Xenopus laevis P62799 (Histone H4)

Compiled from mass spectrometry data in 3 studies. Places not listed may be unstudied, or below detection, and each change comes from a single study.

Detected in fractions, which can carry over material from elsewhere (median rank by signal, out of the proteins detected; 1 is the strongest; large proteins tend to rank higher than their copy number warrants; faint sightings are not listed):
  egg extract, chromatin [#3 of 460 (1 study)]
  calvaria, extracted bone matrix [#33 of 360 (1 study)]
  egg extract, sucrose gradient fraction [#280 of 2000 (1 study)]